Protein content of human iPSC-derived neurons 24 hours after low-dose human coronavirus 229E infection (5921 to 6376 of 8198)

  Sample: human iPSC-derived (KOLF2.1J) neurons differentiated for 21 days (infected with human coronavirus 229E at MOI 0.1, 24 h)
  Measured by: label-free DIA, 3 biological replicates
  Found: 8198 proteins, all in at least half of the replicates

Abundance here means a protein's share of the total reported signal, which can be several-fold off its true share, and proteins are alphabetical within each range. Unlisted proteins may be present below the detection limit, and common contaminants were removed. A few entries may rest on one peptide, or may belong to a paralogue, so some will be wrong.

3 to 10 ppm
  ABCB6 – ATP-binding cassette sub-family B member 6
  ABHD4 – (Lyso)-N-acylphosphatidylethanolamine lipase
  ACTR8 – Actin-related protein 8
  ADAM17 – Disintegrin and metalloproteinase domain-containing protein 17
  ADCY2 – Adenylate cyclase type 2
  ADCY7 – Adenylate cyclase type 7
  ADCYAP1R1 – Pituitary adenylate cyclase-activating polypeptide type I receptor
  AGFG2 – Arf-GAP domain and FG repeat-containing protein 2
  AK6 – Adenylate kinase isoenzyme 6
  AKAP6 – A-kinase anchor protein 6
  ALPL – Alkaline phosphatase, tissue-nonspecific isozyme
  AMACR – Alpha-methylacyl-CoA racemase
  APBB2 – Amyloid beta precursor protein binding family B member 2
  APTX – Aprataxin
  AQP11 – Aquaporin-11
  ASB3 – Ankyrin repeat and SOCS box protein 3
  ASB6 – Ankyrin repeat and SOCS box protein 6
  ATG12 – Ubiquitin-like protein ATG12
  ATM – Serine-protein kinase ATM
  ATP6V0A2 – V-type proton ATPase 116 kDa subunit a 2
  BAG2 – BAG family molecular chaperone regulator 2
  BAZ2A – Bromodomain adjacent to zinc finger domain protein 2A
  BBS1 – BBSome complex member BBS1
  BBS7 – BBSome complex member BBS7
  BCKDK – Branched-chain alpha-ketoacid dehydrogenase kinase
  BCL7C – B-cell CLL/lymphoma 7 protein family member C
  BCLAF3 – BCLAF1 and THRAP3 family member 3
  BECN1 – Beclin-1
  BEND3 – BEN domain-containing protein 3
  BID – BH3-interacting domain death agonist
  BRINP1 – BMP/retinoic acid-inducible neural-specific protein 1
  BRPF1 – Peregrin
  BTD – Biotinidase
  C1orf43 – Protein C1orf43
  C3orf38 – Uncharacterized protein C3orf38
  CA2 – Carbonic anhydrase 2
  CABLES2 – CDK5 and ABL1 enzyme substrate 2
  CACNG8 – Voltage-dependent calcium channel gamma-8 subunit
  CAPN10 – Calpain-10
  CC2D1B – Coiled-coil and C2 domain-containing protein 1B
  CCDC184 – Coiled-coil domain-containing protein 184
  CCDC88C – Protein Daple
  CCNL1 – Cyclin-L1
  CDC37L1 – Hsp90 co-chaperone Cdc37-like 1
  CDH11 – Cadherin-11
  CDH6 – Cadherin-6
  CDH7 – Cadherin-7
  CDIP1 – Cell death-inducing p53-target protein 1
  CECR2 – Chromatin remodeling regulator CECR2
  CELF6 – CUGBP Elav-like family member 6
  CELSR2 – Cadherin EGF LAG seven-pass G-type receptor 2
  CES2 – Cocaine esterase
  CHCHD7 – Coiled-coil-helix-coiled-coil-helix domain-containing protein 7
  CHN2 – Beta-chimaerin
  CHRNB4 – Neuronal acetylcholine receptor subunit beta-4
  CHST11 – Carbohydrate sulfotransferase 11
  CHSY1 – Chondroitin sulfate synthase 1
  CLK1 – Dual specificity protein kinase CLK1
  CLK3 – Dual specificity protein kinase CLK3
  CLN8 – Protein CLN8
  CMTM3 – CKLF-like MARVEL transmembrane domain-containing protein 3
  COL1A2 – Collagen alpha-2(I) chain
  COQ10A – Coenzyme Q-binding protein COQ10 homolog A, mitochondrial
  COQ8B – Atypical kinase COQ8B, mitochondrial
  CPEB3 – Cytoplasmic polyadenylation element-binding protein 3
  CRIPT – Cysteine-rich PDZ-binding protein
  CRLF3 – Cytokine receptor-like factor 3
  CRPPA – D-ribitol-5-phosphate cytidylyltransferase
  CRTAP – Cartilage-associated protein
  CSDC2 – Cold shock domain-containing protein C2
  CSRP2 – Cysteine and glycine-rich protein 2
  CTSF – Cathepsin F
  CUTC – Copper homeostasis protein cutC homolog
  CYP2U1 – Cytochrome P450 2U1
  CYP7B1 – Cytochrome P450 7B1
  DCAF11 – DDB1- and CUL4-associated factor 11
  DDR1 – Epithelial discoidin domain-containing receptor 1
  DDX10 – Probable ATP-dependent RNA helicase DDX10
  DDX25 – ATP-dependent RNA helicase DDX25
  DDX51 – ATP-dependent RNA helicase DDX51
  DECR2 – Peroxisomal 2,4-dienoyl-CoA reductase [(3E)-enoyl-CoA-producing]
  DENND5B – DENN domain-containing protein 5B
  DEPDC5 – GATOR1 complex protein DEPDC5
  DFFB – DNA fragmentation factor subunit beta
  DHRSX – Polyprenol dehydrogenase
  DHX32 – Putative pre-mRNA-splicing factor ATP-dependent RNA helicase DHX32
  DHX37 – Probable ATP-dependent RNA helicase DHX37
  DHX8 – ATP-dependent RNA helicase DHX8
  DNAJB14 – DnaJ homolog subfamily B member 14
  DPM3 – Dolichol-phosphate mannosyltransferase subunit 3
  DTNB – Dystrobrevin beta
  DUS3L – tRNA-dihydrouridine(47) synthase [NAD(P)(+)]-like
  DUSP11 – RNA/RNP complex-1-interacting phosphatase
  ECD – Protein ecdysoneless homolog
  EDEM2 – ER degradation-enhancing alpha-mannosidase-like protein 2
  EEF1AKMT2 – EEF1A lysine methyltransferase 2
  ELAC1 – Zinc phosphodiesterase ELAC protein 1
  EMC10 – ER membrane protein complex subunit 10
  EMC9 – ER membrane protein complex subunit 9
  EMSY – BRCA2-interacting transcriptional repressor EMSY
  EPB41L4A – Band 4.1-like protein 4A
  EPC1 – Enhancer of polycomb homolog 1
  EPS15 – Epidermal growth factor receptor substrate 15
  ESRRG – Estrogen-related receptor gamma
  EXT1 – Exostosin-1
  F11R – Junctional adhesion molecule A
  F2R – Proteinase-activated receptor 1
  FADS3 – Fatty acid desaturase 3
  FAM118A – Protein FAM118A
  FAM120C – Constitutive coactivator of PPAR-gamma-like protein 2
  FAM151B – Protein FAM151B
  FAM221A – Protein FAM221A
  FAM234B – Protein FAM234B
  FBXO4 – F-box only protein 4
  FBXO6 – F-box only protein 6
  FGFBP3 – Fibroblast growth factor-binding protein 3
  FJX1 – Four-jointed box protein 1
  FNIP1/FNIP2 – Folliculin-interacting protein 1
  FOXK2 – Forkhead box protein K2
  GATAD1 – GATA zinc finger domain-containing protein 1
  GEMIN6 – Gem-associated protein 6
  GEMIN7 – Gem-associated protein 7
  GEMIN8 – Gem-associated protein 8
  GHDC – GH3 domain-containing protein
  GLE1 – mRNA export factor GLE1
  GLT8D1 – Glycosyltransferase 8 domain-containing protein 1
  GMEB2/GMEB1 – Glucocorticoid modulatory element-binding protein 2
  GORASP1 – Golgi reassembly-stacking protein 1
  GPATCH11 – G patch domain-containing protein 11
  GPATCH8 – G patch domain-containing protein 8
  GRB10 – Growth factor receptor-bound protein 10
  GREB1L – GREB1-like protein
  GRM7 – Metabotropic glutamate receptor 7
  GTF2H1 – General transcription factor IIH subunit 1
  GTF2H2/GTF2H2C – General transcription factor IIH subunit 2
  GTF2H4 – General transcription factor IIH subunit 4
  H6PD – GDH/6PGL endoplasmic bifunctional protein
  HCN2 – Potassium/sodium hyperpolarization-activated cyclic nucleotide-gated channel 2
  HDAC11 – Histone deacetylase 11
  HELZ – Probable helicase with zinc finger domain
  HEMK2 – Methyltransferase HEMK2
  HIGD1C/HIGD1A – HIG1 domain family member 1C
  HLTF – Helicase-like transcription factor
  HMGCLL1 – 3-hydroxy-3-methylglutaryl-CoA lyase, cytoplasmic
  HSD17B2 – 17-beta-hydroxysteroid dehydrogenase type 2
  HSPB1 – Heat shock protein beta-1
  HTD2 – Hydroxyacyl-thioester dehydratase type 2, mitochondrial
  HYAL2 – Hyaluronidase-2
  ING4/ING5 – Inhibitor of growth protein 4
  INPP5E – Phosphatidylinositol polyphosphate 5-phosphatase type IV
  INPPL1 – Phosphatidylinositol 3,4,5-trisphosphate 5-phosphatase 2
  INTS14 – Integrator complex subunit 14
  IREB2 – Iron-responsive element-binding protein 2
  IRF3 – Interferon regulatory factor 3
  ITFG2 – KICSTOR complex protein ITFG2
  ITPRIP – Inositol 1,4,5-trisphosphate receptor-interacting protein
  KAT2A – Histone acetyltransferase KAT2A
  KBTBD4 – Kelch repeat and BTB domain-containing protein 4
  KCNB1 – Potassium voltage-gated channel subfamily B member 1
  KCT2 – Keratinocyte-associated transmembrane protein 2
  KCTD15 – BTB/POZ domain-containing protein KCTD15
  KCTD2 – BTB/POZ domain-containing protein KCTD2
  KCTD5 – BTB/POZ domain-containing protein KCTD5
  KDM8 – Bifunctional peptidase and arginyl-hydroxylase JMJD5
  KIAA0319L – Dyslexia-associated protein KIAA0319-like protein
  KIAA2013 – Uncharacterized protein KIAA2013
  KIN – DNA/RNA-binding protein KIN17
  KLHDC2 – Kelch domain-containing protein 2
  KLHDC4 – Kelch domain-containing protein 4
  KLHDC8A – Kelch domain-containing protein 8A
  KLHL8 – Kelch-like protein 8
  KNDC1 – Kinase non-catalytic C-lobe domain-containing protein 1
  KRIT1 – Krev interaction trapped protein 1
  L3MBTL3 – Lethal(3)malignant brain tumor-like protein 3
  LCORL – Ligand-dependent nuclear receptor corepressor-like protein
  LIMCH1 – LIM and calponin homology domains-containing protein 1
  LIPT2 – Octanoyl-[acyl-carrier-protein]:protein N-octanoyltransferase LIPT2, mitochondrial
  LMBRD1 – Lysosomal cobalamin transport escort protein LMBD1
  LPIN1 – Phosphatidate phosphatase LPIN1
  LRFN4 – Leucine-rich repeat and fibronectin type-III domain-containing protein 4
  LRFN5 – Leucine-rich repeat and fibronectin type-III domain-containing protein 5
  LRRC28 – Leucine-rich repeat-containing protein 28
  LRRC4C – Leucine-rich repeat-containing protein 4C
  LRRTM1 – Leucine-rich repeat transmembrane neuronal protein 1
  LUZP1 – Leucine zipper protein 1
  LYAR – Cell growth-regulating nucleolar protein
  MACIR – Macrophage immunometabolism regulator
  MALSU1 – Mitochondrial assembly of ribosomal large subunit protein 1
  MAN2A2 – Alpha-mannosidase 2x
  MAOB – Amine oxidase [flavin-containing] B
  MAP2K3 – Dual specificity mitogen-activated protein kinase kinase 3
  MAP2K5 – Dual specificity mitogen-activated protein kinase kinase 5
  MAP3K3 – Mitogen-activated protein kinase kinase kinase 3
  MAPK4 – Mitogen-activated protein kinase 4
  MAPKAP1 – Target of rapamycin complex 2 subunit MAPKAP1
  MARCHF11 – E3 ubiquitin-protein ligase MARCHF11
  MARCHF6 – E3 ubiquitin-protein ligase MARCHF6
  MBTD1 – MBT domain-containing protein 1
  MCUR1 – Mitochondrial calcium uniporter regulator 1
  MELK – Maternal embryonic leucine zipper kinase
  METTL15 – 12S rRNA N(4)-cytidine methyltransferase METTL15
  MFHAS1 – Malignant fibrous histiocytoma-amplified sequence 1
  MGAT5B – Alpha-1,6-mannosylglycoprotein 6-beta-N-acetylglucosaminyltransferase B
  MIA2/CTAGE1 – Melanoma inhibitory activity protein 2
  MIB2 – E3 ubiquitin-protein ligase MIB2
  MICU2 – Calcium uptake protein 2, mitochondrial
  MIGA2 – Mitoguardin 2
  MINDY2 – Ubiquitin carboxyl-terminal hydrolase MINDY-2
  MMGT1 – ER membrane protein complex subunit 5
  MMP2 – 72 kDa type IV collagenase
  MOB3B – MOB kinase activator 3B
  MPND – MPN domain-containing protein
  MRM1 – rRNA methyltransferase 1, mitochondrial
  MRNIP – MRN complex-interacting protein
  MRPL50 – Large ribosomal subunit protein mL50
  MTMR4 – Phosphatidylinositol-3,5-bisphosphate 3-phosphatase MTMR4
  MTO1 – 5-taurinomethyluridine-[tRNA] synthase subunit MTO1, mitochondrial
  MTRF1L – Peptide chain release factor 1-like, mitochondrial
  MTSS1 – Protein MTSS 1
  MYOF – Myoferlin
  NADK – NAD kinase
  NANOS1 – Nanos homolog 1
  NANP – N-acylneuraminate-9-phosphatase
  NAPEPLD – N-acyl-phosphatidylethanolamine-hydrolyzing phospholipase D
  NCOR1 – Nuclear receptor corepressor 1
  NDFIP1 – NEDD4 family-interacting protein 1
  NDST1 – Bifunctional heparan sulfate N-deacetylase/N-sulfotransferase 1
  NFATC2IP – NFATC2-interacting protein
  NFX1 – Transcriptional repressor NF-X1
  NGEF – Ephexin-1
  NICN1 – Nicolin-1
  NKAP – NF-kappa-B-activating protein
  NLGN1 – Neuroligin-1
  NME6 – Nucleoside diphosphate kinase 6
  NMRK1 – Nicotinamide riboside kinase 1
  NOL7 – U3 small nucleolar RNA-associated protein NOL7
  NOP14 – Nucleolar protein 14
  NOPCHAP1 – NOP protein chaperone 1
  NPTX1 – Neuronal pentraxin-1
  NR2C2 – Nuclear receptor subfamily 2 group C member 2
  NSMCE3 – Non-structural maintenance of chromosomes element 3 homolog
  NSMCE4A – Non-structural maintenance of chromosomes element 4 homolog A
  NTS – Neurotensin/neuromedin N
  NUDT12 – NAD-capped RNA hydrolase NUDT12
  NUDT8 – Mitochondrial coenzyme A diphosphatase NUDT8
  NWD2 – NACHT and WD repeat domain-containing protein 2
  OBI1 – ORC ubiquitin ligase 1
  OGFOD3 – 2-oxoglutarate and iron-dependent oxygenase domain-containing protein 3
  OGFRL1 – Opioid growth factor receptor-like protein 1
  PAK1IP1 – p21-activated protein kinase-interacting protein 1
  PALS1 – Protein PALS1
  PAN2 – PAN2-PAN3 deadenylation complex catalytic subunit PAN2
  PAQR3 – Progestin and adipoQ receptor family member 3
  PARP16 – Protein mono-ADP-ribosyltransferase PARP16
  PCDH17 – Protocadherin-17
  PCDH8 – Protocadherin-8
  PCDH9 – Protocadherin-9
  PCDHB11 – Protocadherin beta-11
  PCDHB16 – Protocadherin beta-16
  PCDHGC4 – Protocadherin gamma-C4
  PCF11 – Pre-mRNA cleavage complex 2 protein Pcf11
  PCSK1N – ProSAAS
  PDK2 – [Pyruvate dehydrogenase (acetyl-transferring)] kinase isozyme 2, mitochondrial
  PDLIM4 – PDZ and LIM domain protein 4
  PEX13 – Peroxisomal membrane protein PEX13
  PHAX – Phosphorylated adapter RNA export protein
  PIAS3/PIAS2 – E3 SUMO-protein ligase PIAS3
  PIGA – Phosphatidylinositol N-acetylglucosaminyltransferase subunit A
  PIGG – GPI ethanolamine phosphate transferase 2, catalytic subunit
  PIGO – GPI ethanolamine phosphate transferase 3, catalytic subunit
  PIGQ – Phosphatidylinositol N-acetylglucosaminyltransferase subunit Q
  PIP5KL1 – Phosphatidylinositol 4-phosphate 5-kinase-like protein 1
  PKN2 – Serine/threonine-protein kinase N2
  PLEKHB2 – Pleckstrin homology domain-containing family B member 2
  PLIN3 – Perilipin-3
  PLXNC1 – Plexin-C1
  PNMA3 – Paraneoplastic antigen Ma3
  PNMA8C – Paraneoplastic antigen-like protein 8C
  POLR1E – DNA-directed RNA polymerase I subunit RPA49
  POLR3D – DNA-directed RNA polymerase III subunit RPC4
  POLR3E – DNA-directed RNA polymerase III subunit RPC5
  POM121B/POM121C/POM121 – Putative nuclear envelope pore membrane protein POM 121B
  POU2F1 – POU domain, class 2, transcription factor 1
  POU6F2 – POU domain, class 6, transcription factor 2
  PPHLN1 – Periphilin-1
  PPIL2 – RING-type E3 ubiquitin-protein ligase PPIL2
  PPP1R11 – E3 ubiquitin-protein ligase PPP1R11
  PPP1R12C – Protein phosphatase 1 regulatory subunit 12C
  PPP1R37 – Protein phosphatase 1 regulatory subunit 37
  PPP2R2B – Serine/threonine-protein phosphatase 2A 55 kDa regulatory subunit B beta isoform
  PRKG2 – cGMP-dependent protein kinase 2
  PRMT3 – Protein arginine N-methyltransferase 3
  PRMT7 – Protein arginine N-methyltransferase 7
  PRPF18 – Pre-mRNA-splicing factor 18
  PRSS23 – Serine protease 23
  PRSS3 – Trypsin-3
  PTPRN – Receptor-type tyrosine-protein phosphatase-like N
  PTPRR – Receptor-type tyrosine-protein phosphatase R
  PWWP2A – PWWP domain-containing protein 2A
  PXDN – Peroxidasin homolog
  PYGL – Glycogen phosphorylase, liver form
  QPCT – Glutaminyl-peptide cyclotransferase
  RAB11FIP5 – Rab11 family-interacting protein 5
  RAB28 – Ras-related protein Rab-28
  RAB31 – Ras-related protein Rab-31
  RAB6D/RAB6C – Ras-related protein Rab-6D
  RAD54L2 – Helicase ARIP4
  RAD9A – Cell cycle checkpoint control protein RAD9A
  RADIL – Ras-associating and dilute domain-containing protein
  RADX – RPA-related protein RADX
  RALGDS – Ral guanine nucleotide dissociation stimulator
  RALGPS1 – Ras-specific guanine nucleotide-releasing factor RalGPS1
  RASSF5 – Ras association domain-containing protein 5
  RB1 – Retinoblastoma-associated protein
  RBCK1 – RanBP-type and C3HC4-type zinc finger-containing protein 1
  RBPJL/RBPJ – Recombining binding protein suppressor of hairless-like protein
  RC3H2 – Roquin-2
  RILPL1 – RILP-like protein 1
  RIMKLB – Beta-citrylglutamate synthase B
  RIOX1 – Ribosomal oxygenase 1
  RNASEH2A – Ribonuclease H2 subunit A
  RNASEH2C – Ribonuclease H2 subunit C
  RNF14 – E3 ubiquitin-protein ligase RNF14
  RNF149 – E3 ubiquitin-protein ligase RNF149
  RP9 – Retinitis pigmentosa 9 protein
  RPS19BP1 – Active regulator of SIRT1
  RPS6KA5/RPS6KA4 – Ribosomal protein S6 kinase alpha-5
  RRAGB – Ras-related GTP-binding protein B
  RRP15 – RRP15-like protein
  RTF2 – Replication termination factor 2
  RUNDC1 – RUN domain-containing protein 1
  RXRB – Retinoic acid receptor RXR-beta
  SAC3D1 – SAC3 domain-containing protein 1
  SCN7A – Sodium channel protein type 7 subunit alpha
  SCUBE3 – Signal peptide, CUB and EGF-like domain-containing protein 3
  SELENON – Selenoprotein N
  SELENOO – Protein adenylyltransferase SelO, mitochondrial
  SEMA3E – Semaphorin-3E
  SERGEF – Secretion-regulating guanine nucleotide exchange factor
  SETD1A – Histone-lysine N-methyltransferase SETD1A
  SETD7 – Histone-lysine N-methyltransferase SETD7
  SETD9 – SET domain-containing protein 9
  SGSH – N-sulphoglucosamine sulphohydrolase
  SHANK3 – SH3 and multiple ankyrin repeat domains protein 3
  SHFL – Shiftless antiviral inhibitor of ribosomal frameshifting protein
  SHISA6 – Protein shisa-6
  SIM1 – Single-minded homolog 1
  SIRT6 – NAD-dependent protein deacylase sirtuin-6
  SLC11A2 – Natural resistance-associated macrophage protein 2
  SLC16A14 – Monocarboxylate transporter 14
  SLC22A15 – Solute carrier family 22 member 15
  SLC24A3 – Sodium/potassium/calcium exchanger 3
  SLC25A19 – Mitochondrial thiamine pyrophosphate carrier
  SLC26A6 – Solute carrier family 26 member 6
  SLC2A6 – Solute carrier family 2, facilitated glucose transporter member 6
  SLC37A4 – Glucose-6-phosphate exchanger SLC37A4
  SLC39A11 – Zinc transporter ZIP11
  SLC39A14 – Metal cation symporter ZIP14
  SLC39A3 – Zinc transporter ZIP3
  SLC6A15 – Sodium-dependent neutral amino acid transporter B(0)AT2
  SLCO3A1 – Solute carrier organic anion transporter family member 3A1
  SLITRK1 – SLIT and NTRK-like protein 1
  SLITRK4 – SLIT and NTRK-like protein 4
  SMC4 – Structural maintenance of chromosomes protein 4
  SMG7 – Nonsense-mediated mRNA decay factor SMG7
  SMIM11 – Small integral membrane protein 11
  SMYD2 – N-lysine methyltransferase SMYD2
  SNX13 – Sorting nexin-13
  SOAT1 – Sterol O-acyltransferase 1
  SOWAHC – Ankyrin repeat domain-containing protein SOWAHC
  SOX11 – Transcription factor SOX-11
  SPATA20 – Spermatogenesis-associated protein 20
  SPATA33 – Spermatogenesis-associated protein 33
  SPATS2L – SPATS2-like protein
  SPECC1 – Cytospin-B
  SPG11 – Spatacsin
  SQSTM1 – Sequestosome-1
  STAT2 – Signal transducer and activator of transcription 2
  STIMATE – Store-operated calcium entry regulator STIMATE
  STX2 – Syntaxin-2
  SUDS3 – Sin3 histone deacetylase corepressor complex component SDS3
  SYBU – Syntabulin
  SYF2 – Pre-mRNA-splicing factor SYF2
  SYK – Tyrosine-protein kinase SYK
  TAB2 – TGF-beta-activated kinase 1 and MAP3K7-binding protein 2
  TASOR2 – Protein TASOR 2
  TAX1BP1 – Tax1-binding protein 1
  TBC1D16 – TBC1 domain family member 16
  TBC1D19 – TBC1 domain family member 19
  TBC1D2B – TBC1 domain family member 2B
  TEFM – Transcription elongation factor, mitochondrial
  TFB2M – Dimethyladenosine transferase 2, mitochondrial
  TGOLN2 – Trans-Golgi network integral membrane protein 2
  THADA – tRNA (32-2'-O)-methyltransferase regulator THADA
  THAP11 – THAP domain-containing protein 11
  THAP12 – 52 kDa repressor of the inhibitor of the protein kinase
  THSD7B – Thrombospondin type-1 domain-containing protein 7B
  TIMM9 – Mitochondrial import inner membrane translocase subunit Tim9
  TJP2 – Tight junction protein 2
  TLK1/TLK2 – Serine/threonine-protein kinase tousled-like 1
  TMCC2 – Transmembrane and coiled-coil domains protein 2
  TMEM151B – Transmembrane protein 151B
  TMEM184B – Transmembrane protein 184B
  TMEM186 – Transmembrane protein 186
  TMEM209 – Transmembrane protein 209
  TMEM38A – Trimeric intracellular cation channel type A
  TMEM50A – Transmembrane protein 50A
  TMEM63C – Osmosensitive cation channel TMEM63C
  TNFRSF21 – Tumor necrosis factor receptor superfamily member 21
  TNIP1 – TNFAIP3-interacting protein 1
  TNRC6B – Trinucleotide repeat-containing gene 6B protein
  TOMM5 – Mitochondrial import receptor subunit TOM5 homolog
  TOR1B – Torsin-1B
  TP53BP2 – Apoptosis-stimulating of p53 protein 2
  TPBG – Trophoblast glycoprotein
  TRMU – Mitochondrial tRNA-specific 2-thiouridylase 1
  TRPC4/TRPC5 – Short transient receptor potential channel 4
  TRPM3 – Transient receptor potential cation channel subfamily M member 3
  TSPAN4 – Tetraspanin-4
  TSPYL1 – Testis-specific Y-encoded-like protein 1
  TTC21B – Tetratricopeptide repeat protein 21B
  UBE2F – NEDD8-conjugating enzyme UBE2F
  UBE2G2 – Ubiquitin-conjugating enzyme E2 G2
  UBL7 – Ubiquitin-like protein 7
  UQCC5 – Ubiquinol-cytochrome c reductase complex assembly factor 5
  URB1 – Nucleolar pre-ribosomal-associated protein 1
  URGCP – Up-regulator of cell proliferation
  USB1 – U6 snRNA phosphodiesterase 1
  USP25 – Ubiquitin carboxyl-terminal hydrolase 25
  USP30 – Ubiquitin carboxyl-terminal hydrolase 30
  UXT – Protein UXT
  VAMP4 – Vesicle-associated membrane protein 4
  VMA22 – Vacuolar ATPase assembly protein VMA22
  VPS13D – Intermembrane lipid transfer protein VPS13D
  VWA8 – von Willebrand factor A domain-containing protein 8
  WAC – WW domain-containing adapter protein with coiled-coil
  WASHC2C – WASH complex subunit 2C
  WDCP – WD repeat and coiled-coil-containing protein
  WDFY2 – WD repeat and FYVE domain-containing protein 2
  WDR35 – WD repeat-containing protein 35
  WDR89 – WD repeat-containing protein 89
  WDTC1 – WD and tetratricopeptide repeats protein 1
  WWOX – WW domain-containing oxidoreductase
  ZBTB10 – Zinc finger and BTB domain-containing protein 10
  ZCCHC8 – Zinc finger CCHC domain-containing protein 8
  ZDHHC21 – Palmitoyltransferase ZDHHC21
  ZFYVE16 – Zinc finger FYVE domain-containing protein 16
  ZGPAT – Zinc finger CCCH-type with G patch domain-containing protein
  ZMYND11 – Zinc finger MYND domain-containing protein 11
  ZNF136/ZNF433/ZNF778/… – Zinc finger protein 136
  ZNF24 – Zinc finger protein 24
  ZNF324/ZNF324B – Zinc finger protein 324A
  ZNF48 – Zinc finger protein 48
  ZNF609 – Zinc finger protein 609
  ZNF687 – Zinc finger protein 687
  ZNF689 – Zinc finger protein 689